# PAF1 – RNA polymerase II-associated protein 1, Saccharomyces cerevisiae [P38351]

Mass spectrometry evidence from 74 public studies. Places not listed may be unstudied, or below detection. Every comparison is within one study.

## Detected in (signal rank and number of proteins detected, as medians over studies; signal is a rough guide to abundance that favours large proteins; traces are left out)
- colonies  #1000 of 2500 (1 study)
- cultured cells  #1300 of 3300 (66 studies, middle half 1100 to 1600)
- meiotic cells  #1700 of 2600 (1 study)

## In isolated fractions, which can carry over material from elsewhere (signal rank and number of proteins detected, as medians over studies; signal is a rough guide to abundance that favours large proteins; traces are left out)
- cultured cells, nucleus  #410 of 3400 (1 study)
- cultured cells, chromatin  #600 of 4600 (1 study)

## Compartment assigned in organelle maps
- nucleus  yeast cells

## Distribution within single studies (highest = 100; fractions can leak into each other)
- fractions of cultured cells: whole 100, crude membranes 59, carbonate-washed membranes 29, ER membranes, Rtn1 immunoisolation 28
- fractions of cultured cells: 78,000 g pellet 100, 24,000 g pellet 82, cytosol 79, 1,000 g pellet 56, down to 6,000 g pellet 33

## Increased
- nitrogen limitation (C/N 50) vs carbon limitation, in Saccharomyces cerevisiae chemostat cultures at dilution rate 0.2 per hour: 1.7-fold (n=2)
- 42 °C for 60 min vs 25 °C, Hsf1-depleted Msn2/4-deleted cells, in Saccharomyces cerevisiae cells: 2-fold (n=3)

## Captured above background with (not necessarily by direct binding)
- Hsf1 pull-down vs negative control, both after heat shock, in immunoprecipitates from Saccharomyces cerevisiae cells: 5.1-fold (n=3)

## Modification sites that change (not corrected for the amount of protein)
- S147 phosphorylation (P38351): 8 days of starvation vs exponential growth, both untreated, in Saccharomyces cerevisiae cells grown in SD medium: 3-fold higher (n=3)
- S426 phosphorylation (P38351): rapamycin for 1 h vs untreated, in npr1 deletion cells, in Saccharomyces cerevisiae cells grown in synthetic dextrose complete medium: 1.5-fold lower (n=3)
- S426 phosphorylation (P38351): starvation vs exponential growth, in Saccharomyces cerevisiae BY4741 cells: 2.5-fold higher (n=2)
- T422 phosphorylation (P38351): starvation vs exponential growth, in Saccharomyces cerevisiae BY4741 cells: 4.5-fold higher (n=2)
- T425 phosphorylation (P38351): starvation vs exponential growth, in Saccharomyces cerevisiae BY4741 cells: 5.8-fold higher (n=2)